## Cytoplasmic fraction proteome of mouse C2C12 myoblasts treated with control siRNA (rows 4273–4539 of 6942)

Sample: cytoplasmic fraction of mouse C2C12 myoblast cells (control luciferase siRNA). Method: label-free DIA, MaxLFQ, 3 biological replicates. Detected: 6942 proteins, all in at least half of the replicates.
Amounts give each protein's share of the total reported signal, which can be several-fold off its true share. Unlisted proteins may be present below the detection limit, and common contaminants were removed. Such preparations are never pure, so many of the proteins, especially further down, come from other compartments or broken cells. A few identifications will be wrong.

| Rank | Symbol | Accession | Name | Share (ppm) |
| --- | --- | --- | --- | --- |
| 4273 | Uqcrb | Q9D855 | Cytochrome b-c1 complex subunit 7 | 22 |
| 4274 | Atn1 | O35126 | Atrophin-1 | 22 |
| 4275 | Prpf38a | Q4FK66 | Pre-mRNA-splicing factor 38A | 22 |
| 4276 | Traf2 | P39429 | TNF receptor-associated factor 2 | 22 |
| 4277 | Rab3ip | Q68EF0 | Rab-3A-interacting protein | 22 |
| 4278 | Pip4k2b | Q80XI4 | Phosphatidylinositol 5-phosphate 4-kinase type-2 beta | 22 |
| 4279 | Dip2a | Q8BWT5 | Disco-interacting protein 2 homolog A | 22 |
| 4280 | Sugp1 | Q8CH02 | SURP and G-patch domain-containing protein 1 | 22 |
| 4281 | Mpdz | Q8VBX6 | Multiple PDZ domain protein | 22 |
| 4282 | Nptx1 | Q62443 | Neuronal pentraxin-1 | 22 |
| 4283 | Rhod | P97348 | Rho-related GTP-binding protein RhoD | 22 |
| 4284 | Custos | Q3UY34 | Protein CUSTOS | 22 |
| 4285 | Tnrc6a | Q3UHK8 | Trinucleotide repeat-containing gene 6A protein | 22 |
| 4286 | Bltp3b | A2RSJ4 | Bridge-like lipid transfer protein family member 3B | 22 |
| 4287 | Dcun1d2 | Q8BZJ7 | DCN1-like protein 2 | 22 |
| 4288 | Smpdl3b | P58242 | Acid sphingomyelinase-like phosphodiesterase 3b | 22 |
| 4289 | Cpsf1 | Q9EPU4 | Cleavage and polyadenylation specificity factor subunit 1 | 22 |
| 4290 | Fut8 | Q9WTS2 | Alpha-(1,6)-fucosyltransferase | 22 |
| 4291 | Rbbp5 | Q8BX09 | Retinoblastoma-binding protein 5 | 22 |
| 4292 | Cyld | Q80TQ2 | Ubiquitin carboxyl-terminal hydrolase CYLD | 22 |
| 4293 | Srebf2 | Q3U1N2 | Sterol regulatory element-binding protein 2 | 22 |
| 4294 | Rtf2 | Q99K95 | Replication termination factor 2 | 22 |
| 4295 | Pdp1 | Q3UV70 | [Pyruvate dehydrogenase [acetyl-transferring]]-phosphatase 1, mitochondrial | 22 |
| 4296 | Extl2 | Q9ES89 | Exostosin-like 2 | 22 |
| 4297 | Gla | P51569 | Alpha-galactosidase A | 22 |
| 4298 | Brap | Q99MP8 | BRCA1-associated protein | 22 |
| 4299 | Rab2b | P59279 | Ras-related protein Rab-2B | 22 |
| 4300 | Pkd2 | O35245 | Polycystin-2 | 22 |
| 4301 | Rbm22 | Q8BHS3 | Pre-mRNA-splicing factor RBM22 | 22 |
| 4302 | Snx8 | Q8CFD4 | Sorting nexin-8 | 22 |
| 4303 | Tmem41b | Q8K1A5 | Transmembrane protein 41B | 22 |
| 4304 | Numb | Q9QZS3 | Protein numb homolog | 22 |
| 4305 | Cnp | P16330 | 2',3'-cyclic-nucleotide 3'-phosphodiesterase | 22 |
| 4306 | Baz1b | Q9Z277 | Tyrosine-protein kinase BAZ1B | 22 |
| 4307 | Cnot6 | Q8K3P5 | CCR4-NOT transcription complex subunit 6 | 22 |
| 4308 | Dhx16 | G3X8X0 | RNA helicase | 22 |
| 4309 | Ccnb1 | P24860 | G2/mitotic-specific cyclin-B1 | 22 |
| 4310 | Rabif | Q91X96 | Guanine nucleotide exchange factor MSS4 | 22 |
| 4311 | Map2k7 | Q8CE90 | Dual specificity mitogen-activated protein kinase kinase 7 | 22 |
| 4312 | Atp6v0a2 | P15920 | V-type proton ATPase 116 kDa subunit a 2 | 22 |
| 4313 | Apbb2 | Q9DBR4 | Amyloid beta precursor protein binding family B member 2 | 22 |
| 4314 | Mlst8 | Q9DCJ1 | Target of rapamycin complex subunit LST8 | 22 |
| 4315 | Klf13 | Q9JJZ6 | Krueppel-like factor 13 | 21 |
| 4316 | Musk | Q61006 | Muscle, skeletal receptor tyrosine-protein kinase | 21 |
| 4317 | Aasdhppt | Q9CQF6 | L-aminoadipate-semialdehyde dehydrogenase-phosphopantetheinyl transferase | 21 |
| 4318 | Znf281 | Q99LI5 | Zinc finger protein 281 | 21 |
| 4319 | Cdk13 | Q69ZA1 | Cyclin-dependent kinase 13 | 21 |
| 4320 | Pdzd11 | Q9CZG9 | PDZ domain-containing protein 11 | 21 |
| 4321 | Arhgap12 | Q8C0D4 | Rho GTPase-activating protein 12 | 21 |
| 4322 | Mllt1 | Q9ERL0 | Btk-PH-domain binding protein | 21 |
| 4323 | Racgap1 | Q9WVM1 | Rac GTPase-activating protein 1 | 21 |
| 4324 | Alkbh8 | Q80Y20 | tRNA (carboxymethyluridine(34)-5-O)-methyltransferase ALKBH8 | 21 |
| 4325 | Nab1 | Q61122 | NGFI-A-binding protein 1 | 21 |
| 4326 | Tcaf1 | Q8BNE1 | TRPM8 channel-associated factor 1 | 21 |
| 4327 | Abi2 | P62484 | Abl interactor 2 | 21 |
| 4328 | Raf1 | Q99N57 | RAF proto-oncogene serine/threonine-protein kinase | 21 |
| 4329 | Arih2 | Q9Z1K6 | E3 ubiquitin-protein ligase ARIH2 | 21 |
| 4330 | Tmem131 | O70472 | Transmembrane protein 131 | 21 |
| 4331 | Mocs2 | Q9Z223 | Molybdopterin synthase catalytic subunit | 21 |
| 4332 | Pex1 | Q5BL07 | Peroxisomal ATPase PEX1 | 21 |
| 4333 | Acyp2 | P56375 | Acylphosphatase-2 | 21 |
| 4334 | Ago1 | Q8CJG1 | Protein argonaute-1 | 21 |
| 4335 | Stac2 | Q8R1B0 | SH3 and cysteine-rich domain-containing protein 2 | 21 |
| 4336 | Rab22a | P35285 | Ras-related protein Rab-22A | 21 |
| 4337 | Snrnp40 | Q6PE01 | U5 small nuclear ribonucleoprotein 40 kDa protein | 21 |
| 4338 | Arb2a | Q3TNH5 | Cotranscriptional regulator ARB2A | 21 |
| 4339 | Nmnat1 | Q9EPA7 | Nicotinamide/nicotinic acid mononucleotide adenylyltransferase 1 | 21 |
| 4340 | Arfgef1 | G3X9K3 | Brefeldin A-inhibited guanine nucleotide-exchange protein 1 | 21 |
| 4341 | Ankrd44 | B2RXR6 | Serine/threonine-protein phosphatase 6 regulatory ankyrin repeat subunit B | 21 |
| 4342 | Brd3 | Q8K2F0 | Bromodomain-containing protein 3 | 21 |
| 4343 | Traf7 | Q922B6 | E3 ubiquitin-protein ligase TRAF7 | 21 |
| 4344 | Vezt | Q3ZK22 | Vezatin | 21 |
| 4345 | Rab3a | P63011 | Ras-related protein Rab-3A | 21 |
| 4346 | Sdad1 | Q80UZ2 | Protein SDA1 homolog | 21 |
| 4347 | Klhl11 | Q8CE33 | Kelch-like protein 11 | 21 |
| 4348 | B4gat1 | Q8BWP8 | Beta-1,4-glucuronyltransferase 1 | 21 |
| 4349 | Ccnyl1 | D3YUJ3 | Cyclin-Y-like protein 1 | 21 |
| 4350 | Enpp3 | Q6DYE8 | Ectonucleotide pyrophosphatase/phosphodiesterase family member 3 | 21 |
| 4351 | Rbm4b | Q8VE92 | RNA-binding protein 4B | 21 |
| 4352 | Armcx2 | Q6A058 | Armadillo repeat-containing X-linked protein 2 | 21 |
| 4353 | Strada | Q3UUJ4 | STE20-related kinase adapter protein alpha | 21 |
| 4354 | Tcp11l1 | Q8BTG3 | T-complex protein 11-like protein 1 | 21 |
| 4355 | Csad | Q9DBE0 | Cysteine sulfinic acid decarboxylase | 21 |
| 4356 | Axin1 | O35625 | Axin-1 | 21 |
| 4357 | Bcr | Q6PAJ1 | Breakpoint cluster region protein | 21 |
| 4358 | Ptprs | B0V2N1 | Receptor-type tyrosine-protein phosphatase S | 21 |
| 4359 | Spns1 | Q8R0G7 | Protein spinster homolog 1 | 21 |
| 4360 | Lsm14a | Q8K2F8 | Protein LSM14 homolog A | 21 |
| 4361 | Znf593 | Q9DB42 | Zinc finger protein 593 | 21 |
| 4362 | Eif4enif1 | Q9EST3 | Eukaryotic translation initiation factor 4E transporter | 21 |
| 4363 | Mtrr | Q8C1A3 | Methionine synthase reductase | 21 |
| 4364 | Sars2 | Q9JJL8 | Serine--tRNA ligase, mitochondrial | 21 |
| 4365 | Itpk1 | Q8BYN3 | Inositol-tetrakisphosphate 1-kinase | 21 |
| 4366 | Casp2 | P29594 | Caspase-2 | 21 |
| 4367 | Ctdsp1 | P58466 | Carboxy-terminal domain RNA polymerase II polypeptide A small phosphatase 1 | 21 |
| 4368 | Ttk | P35761 | Dual specificity protein kinase TTK | 21 |
| 4369 | Cep97 | Q9CZ62 | Centrosomal protein of 97 kDa | 21 |
| 4370 | Ptms | Q9D0J8 | Parathymosin | 21 |
| 4371 | Glce | Q9EPS3 | D-glucuronyl C5-epimerase | 21 |
| 4372 | Syvn1 | Q9DBY1 | E3 ubiquitin-protein ligase synoviolin | 21 |
| 4373 | Rabepk | Q8VCH5 | Rab9 effector protein with kelch motifs | 21 |
| 4374 | Avl9 | Q80U56 | Late secretory pathway protein AVL9 homolog | 21 |
| 4375 | Cnot6l | Q8VEG6 | CCR4-NOT transcription complex subunit 6-like | 21 |
| 4376 | Poglut3 | G5E897 | Protein O-glucosyltransferase 3 | 21 |
| 4377 | Kif16b | B1AVY7 | Kinesin-like protein KIF16B | 21 |
| 4378 | Bloc1s4 | Q8VED2 | Biogenesis of lysosome-related organelles complex 1 subunit 4 | 21 |
| 4379 | Itpripl2 | Q3UV16 | Inositol 1,4,5-trisphosphate receptor-interacting protein-like 2 | 21 |
| 4380 | Wac | Q924H7 | WW domain-containing adapter protein with coiled-coil | 21 |
| 4381 | Uros | P51163 | Uroporphyrinogen-III synthase | 21 |
| 4382 | Rtn2 | O70622 | Reticulon-2 | 21 |
| 4383 | Acbd5 | Q5XG73 | Acyl-CoA-binding domain-containing protein 5 | 21 |
| 4384 | Arfip2 | Q8K221 | Arfaptin-2 | 21 |
| 4385 | Wars2 | Q9CYK1 | Tryptophan--tRNA ligase, mitochondrial | 21 |
| 4386 | Cpne8 | Q9DC53 | Copine-8 | 21 |
| 4387 | Usp11 | Q99K46 | Ubiquitin carboxyl-terminal hydrolase 11 | 21 |
| 4388 | Efr3a | Q8BG67 | Protein EFR3 homolog A | 21 |
| 4389 | Clp1 | Q99LI9 | Polyribonucleotide 5'-hydroxyl-kinase Clp1 | 21 |
| 4390 | Asnsd1 | Q8BFS9 | Asparagine synthetase domain-containing protein 1 | 21 |
| 4391 | Setdb1 | O88974 | Histone-lysine N-methyltransferase SETDB1 | 21 |
| 4392 | F11r | O88792 | Junctional adhesion molecule A | 21 |
| 4393 | Ralgapb | Q8BQZ4 | Ral GTPase-activating protein subunit beta | 21 |
| 4394 | Bms1 | Q6PGF5 | BMS1 homolog, ribosome assembly protein (Yeast) | 21 |
| 4395 | Psmd10 | Q9Z2X2 | 26S proteasome non-ATPase regulatory subunit 10 | 21 |
| 4396 | Gemin6 | Q9CX53 | Gem-associated protein 6 | 21 |
| 4397 | Smg6 | P61406 | Telomerase-binding protein EST1A | 21 |
| 4398 | Hsf1 | P38532 | Heat shock factor protein 1 | 21 |
| 4399 | Nme7 | Q9QXL8 | Nucleoside diphosphate kinase homolog 7 | 21 |
| 4400 | Snrpf | P62307 | Small nuclear ribonucleoprotein F | 21 |
| 4401 | Pten | O08586 | Phosphatidylinositol 3,4,5-trisphosphate 3-phosphatase and dual-specificity protein phosphatase PTEN | 21 |
| 4402 | Ormdl1 | Q921I0 | ORM1-like protein 1 | 21 |
| 4403 | Usp34 | Q6ZQ93 | Ubiquitin carboxyl-terminal hydrolase 34 | 21 |
| 4404 | Mxra8 | Q9DBV4 | Matrix remodeling-associated protein 8 | 21 |
| 4405 | Psmc3ip | O35047 | Homologous-pairing protein 2 homolog | 21 |
| 4406 | Peds1 | Q99LQ7 | Plasmanylethanolamine desaturase 1 | 21 |
| 4407 | Tapbpl | Q8VD31 | Tapasin-related protein | 21 |
| 4408 | Plekhf2 | Q91WB4 | Pleckstrin homology domain-containing family F member 2 | 21 |
| 4409 | Dohh | Q99LN9 | Deoxyhypusine hydroxylase | 21 |
| 4410 | Llph | Q9D945 | Protein LLP homolog | 21 |
| 4411 | Sirt1 | Q923E4 | NAD-dependent protein deacetylase sirtuin-1 | 21 |
| 4412 | Exosc9 | Q9JHI7 | Exosome complex component RRP45 | 21 |
| 4413 | Atg13 | Q91YI1 | Autophagy-related protein 13 | 21 |
| 4414 | Tcof1 | O08784 | Treacle protein | 21 |
| 4415 | Smarce1 | O54941 | SWI/SNF-related matrix-associated actin-dependent regulator of chromatin subfamily E member 1 | 21 |
| 4416 | Aatf | Q9JKX4 | Protein AATF | 21 |
| 4417 | Mnat1 | P51949 | CDK-activating kinase assembly factor MAT1 | 21 |
| 4418 | Tfe3 | Q64092 | Transcription factor E3 | 21 |
| 4419 | Isy1 | Q69ZQ2 | Pre-mRNA-splicing factor ISY1 homolog | 21 |
| 4420 | Zhx2 | Q8C0C0 | Zinc fingers and homeoboxes protein 2 | 21 |
| 4421 | Gnl2 | Q99LH1 | Nucleolar GTP-binding protein 2 | 21 |
| 4422 | Camsap2 | Q8C1B1 | Calmodulin-regulated spectrin-associated protein 2 | 21 |
| 4423 | Fam76b | Q80XP8 | Protein FAM76B | 21 |
| 4424 | Fastkd5 | Q7TMV3 | FAST kinase domain-containing protein 5, mitochondrial | 21 |
| 4425 | Castor2 | Q8CAB8 | Cytosolic arginine sensor for mTORC1 subunit 2 | 21 |
| 4426 | Cblb | Q3TTA7 | E3 ubiquitin-protein ligase CBL-B | 21 |
| 4427 | Nup160 | Q9Z0W3 | Nuclear pore complex protein Nup160 | 21 |
| 4428 | Riox2 | Q8CD15 | Ribosomal oxygenase 2 | 20 |
| 4429 | Tmem126b | Q9D1R1 | Complex I assembly factor TMEM126B, mitochondrial | 20 |
| 4430 | Psme3ip1 | Q91WE2 | PSME3-interacting protein | 20 |
| 4431 | St3gal1 | P54751 | CMP-N-acetylneuraminate-beta-galactosamide-alpha-2,3-sialyltransferase 1 | 20 |
| 4432 | Cstf1 | Q99LC2 | Cleavage stimulation factor subunit 1 | 20 |
| 4433 | Cyp4f16 | Q99N17 | Cytochrome P450 CYP4F16 | 20 |
| 4434 | Wdr37 | Q8CBE3 | WD repeat-containing protein 37 | 20 |
| 4435 | Tmem192 | Q9CXT7 | Transmembrane protein 192 | 20 |
| 4436 | Aqp5 | Q9WTY4 | Aquaporin-5 | 20 |
| 4437 | Nsmce1 | Q9D720 | Non-structural maintenance of chromosomes element 1 homolog | 20 |
| 4438 | Myd88 | P22366 | Myeloid differentiation primary response protein MyD88 | 20 |
| 4439 | Pals1 | Q9JLB2 | Protein PALS1 | 20 |
| 4440 | Zeb2 | Q9R0G7 | Zinc finger E-box-binding homeobox 2 | 20 |
| 4441 | Rgs3 | Q9DC04 | Regulator of G-protein signaling 3 | 20 |
| 4442 | Slc23a2 | Q9EPR4 | Solute carrier family 23 member 2 | 20 |
| 4443 | Entpd5 | Q9WUZ9 | Ectonucleoside triphosphate diphosphohydrolase 5 | 20 |
| 4444 | Slc27a1 | Q60714 | Long-chain fatty acid transport protein 1 | 20 |
| 4445 | Dnajc17 | Q91WT4 | DnaJ homolog subfamily C member 17 | 20 |
| 4446 | Atpsckmt | Q9D1Z3 | ATP synthase subunit C lysine N-methyltransferase | 20 |
| 4447 | Alg9 | Q8VDI9 | Alpha-1,2-mannosyltransferase ALG9 | 20 |
| 4448 | Yap1 | P46938 | Transcriptional coactivator YAP1 | 20 |
| 4449 | Cmbl | Q8R1G2 | Carboxymethylenebutenolidase homolog | 20 |
| 4450 | Coq8b | Q566J8 | Atypical kinase COQ8B, mitochondrial | 20 |
| 4451 | Phka1 | P18826 | Phosphorylase b kinase regulatory subunit alpha, skeletal muscle isoform | 20 |
| 4452 | Rabl2 | E9Q9D5 | Rab-like protein 2A | 20 |
| 4453 | Gpn1 | Q8VCE2 | GPN-loop GTPase 1 | 20 |
| 4454 | Kdm2a | P59997 | Lysine-specific demethylase 2A | 20 |
| 4455 | Os9 | Q8K2C7 | Protein OS-9 | 20 |
| 4456 | Rps19bp1 | Q8C6B9 | Active regulator of SIRT1 | 20 |
| 4457 | Mlh1 | Q9JK91 | DNA mismatch repair protein Mlh1 | 20 |
| 4458 | Lrsam1 | Q80ZI6 | E3 ubiquitin-protein ligase LRSAM1 | 20 |
| 4459 | Abcb10 | Q9JI39 | ATP-binding cassette sub-family B member 10, mitochondrial | 20 |
| 4460 | Sorbs1 | Q62417 | Sorbin and SH3 domain-containing protein 1 | 20 |
| 4461 | Kctd17 | E0CYQ0 | Potassium channel tetramerisation domain-containing 17 | 20 |
| 4462 | Mfn2 | Q80U63 | Mitofusin-2 | 20 |
| 4463 | Cdh15 | P33146 | Cadherin-15 | 20 |
| 4464 | Samd4b | Q80XS6 | Protein Smaug homolog 2 | 20 |
| 4465 | Col4a2 | P08122 | Collagen alpha-2(IV) chain | 20 |
| 4466 | R3hdm1 | E9Q9Q2 | R3H domain-containing 1 | 20 |
| 4467 | Cox5b | P19536 | Cytochrome c oxidase subunit 5B, mitochondrial | 20 |
| 4468 | Nrm | Q8VC65 | Nurim | 20 |
| 4469 | Arhgef25 | Q9CWR0 | Rho guanine nucleotide exchange factor 25 | 20 |
| 4470 | Uhrf1 | Q8VDF2 | E3 ubiquitin-protein ligase UHRF1 | 20 |
| 4471 | Epn2 | Q8CHU3 | Epsin-2 | 20 |
| 4472 | Csnk1g3 | Q8C4X2 | Casein kinase I isoform gamma-3 | 20 |
| 4473 | Patz1 | Q5NBY9 | POZ (BTB) and AT hook-containing zinc finger 1 | 20 |
| 4474 | Tex30 | Q3TUU5 | Testis-expressed protein 30 | 20 |
| 4475 | Hddc2 | Q3SXD3 | 5'-deoxynucleotidase HDDC2 | 20 |
| 4476 | Wdr59 | Q8C0M0 | GATOR2 complex protein WDR59 | 20 |
| 4477 | Selenoo | Q9DBC0 | Protein adenylyltransferase SelO, mitochondrial | 20 |
| 4478 | N4bp1 | Q6A037 | NEDD4-binding protein 1 | 20 |
| 4479 | R3hdm2 | Q80TM6 | R3H domain-containing protein 2 | 20 |
| 4480 | Myo1d | Q5SYD0 | Unconventional myosin-Id | 20 |
| 4481 | Apba3 | O88888 | Amyloid-beta A4 precursor protein-binding family A member 3 | 20 |
| 4482 | Hypk | Q9CR41 | Huntingtin-interacting protein K | 20 |
| 4483 | Snx33 | Q4VAA7 | Sorting nexin-33 | 20 |
| 4484 | Nudt2 | P56380 | Bis(5'-nucleosyl)-tetraphosphatase [asymmetrical] | 20 |
| 4485 | Znhit6 | Q3UFB2 | Box C/D snoRNA protein 1 | 20 |
| 4486 | Mcub | Q810S1 | Calcium uniporter regulatory subunit MCUb, mitochondrial | 20 |
| 4487 | Q3U6N9 | Q3U6N9 | UPF0488 protein C8orf33 homolog | 20 |
| 4488 | Ints14 | Q8R3P6 | Integrator complex subunit 14 | 20 |
| 4489 | Hdac7 | Q8C2B3 | Histone deacetylase 7 | 20 |
| 4490 | Pcmtd2 | Q8BHD8 | Protein-L-isoaspartate O-methyltransferase domain-containing protein 2 | 20 |
| 4491 | Prepl | Q8C167 | Prolyl endopeptidase-like | 20 |
| 4492 | Exosc7 | Q9D0M0 | Exosome complex exonuclease RRP42 | 20 |
| 4493 | Txndc15 | Q6P6J9 | Thioredoxin domain-containing protein 15 | 20 |
| 4494 | Prpf4 | Q9DAW6 | U4/U6 small nuclear ribonucleoprotein Prp4 | 20 |
| 4495 | Emc10 | Q3TAS6 | ER membrane protein complex subunit 10 | 20 |
| 4496 | Copz2 | Q9JHH9 | Coatomer subunit zeta-2 | 20 |
| 4497 | Armcx1 | Q9CX83 | Armadillo repeat-containing X-linked protein 1 | 20 |
| 4498 | Slc4a7 | Q8BTY2 | Sodium bicarbonate cotransporter 3 | 20 |
| 4499 | Mad1l1 | Q9WTX8 | Mitotic spindle assembly checkpoint protein MAD1 | 20 |
| 4500 | Eya3 | P97480 | Protein phosphatase EYA3 | 20 |
| 4501 | Hint2 | Q9D0S9 | Adenosine 5'-monophosphoramidase HINT2 | 20 |
| 4502 | Eps8l2 | Q99K30 | Epidermal growth factor receptor kinase substrate 8-like protein 2 | 20 |
| 4503 | Kmt2d | Q6PDK2 | Histone-lysine N-methyltransferase 2D | 20 |
| 4504 | Nkiras2 | Q9CR56 | NF-kappa-B inhibitor-interacting Ras-like protein 2 | 20 |
| 4505 | Rnf220 | Q6PDX6 | E3 ubiquitin-protein ligase Rnf220 | 20 |
| 4506 | Anks1a | P59672 | Ankyrin repeat and SAM domain-containing protein 1A | 20 |
| 4507 | Vamp4 | O70480 | Vesicle-associated membrane protein 4 | 20 |
| 4508 | Rnaseh2c | Q9CQ18 | Ribonuclease H2 subunit C | 20 |
| 4509 | Btbd2 | E9PY28 | BTB (POZ) domain-containing 2 | 20 |
| 4510 | Ube2f | Q9CY34 | NEDD8-conjugating enzyme UBE2F | 20 |
| 4511 | Cdk5rap1 | Q8BTW8 | Mitochondrial tRNA methylthiotransferase CDK5RAP1 | 20 |
| 4512 | Chst2 | Q80WV3 | Carbohydrate sulfotransferase 2 | 20 |
| 4513 | Prkrip1 | Q9CWV6 | PRKR-interacting protein 1 | 20 |
| 4514 | Ovca2 | Q9D7E3 | Esterase OVCA2 | 20 |
| 4515 | Ephb2 | P54763 | Ephrin type-B receptor 2 | 20 |
| 4516 | Eny2 | Q9JIX0 | Transcription and mRNA export factor ENY2 | 20 |
| 4517 | Qsox1 | Q8BND5 | Sulfhydryl oxidase 1 | 20 |
| 4518 | Rabgap1l | A6H6A9 | Rab GTPase-activating protein 1-like | 20 |
| 4519 | Lrp4 | Q8VI56 | Low-density lipoprotein receptor-related protein 4 | 20 |
| 4520 | Ints7 | Q7TQK1 | Integrator complex subunit 7 | 20 |
| 4521 | Dph2 | Q9CR25 | 2-(3-amino-3-carboxypropyl)histidine synthase subunit 2 | 20 |
| 4522 | Frs2 | Q8C180 | Fibroblast growth factor receptor substrate 2 | 20 |
| 4523 | Ifi35 | Q9D8C4 | Interferon-induced 35 kDa protein homolog | 20 |
| 4524 | Ppil2 | Q9D787 | RING-type E3 ubiquitin-protein ligase PPIL2 | 20 |
| 4525 | Txnrd2 | Q9JLT4 | Thioredoxin reductase 2, mitochondrial | 20 |
| 4526 | Mgat1 | P27808 | Alpha-1,3-mannosyl-glycoprotein 2-beta-N-acetylglucosaminyltransferase | 20 |
| 4527 | Urgcp | Q5NCI0 | Up-regulator of cell proliferation | 20 |
| 4528 | Kbtbd2 | G3X9X1 | Kelch repeat and BTB domain-containing protein 2 | 20 |
| 4529 | Egln1 | Q91YE3 | Egl nine homolog 1 | 20 |
| 4530 | Dram2 | Q9CR48 | DNA damage-regulated autophagy modulator protein 2 | 20 |
| 4531 | Uaca | Q8CGB3 | Uveal autoantigen with coiled-coil domains and ankyrin repeats | 20 |
| 4532 | Unk | Q8BL48 | RING finger protein unkempt homolog | 20 |
| 4533 | Isg20l2 | Q3U1G5 | Interferon-stimulated 20 kDa exonuclease-like 2 | 20 |
| 4534 | Lpin3 | Q99PI4 | Phosphatidate phosphatase LPIN3 | 20 |
| 4535 | Polr3f | Q921X6 | DNA-directed RNA polymerase III subunit RPC6 | 20 |
| 4536 | Stk17b | Q8BG48 | Serine/threonine-protein kinase 17B | 20 |
| 4537 | Uimc1 | Q5U5Q9 | BRCA1-A complex subunit RAP80 | 19 |
| 4538 | Timm13 | P62075 | Mitochondrial import inner membrane translocase subunit Tim13 | 19 |
| 4539 | Foxc2 | Q61850 | Forkhead box protein C2 | 19 |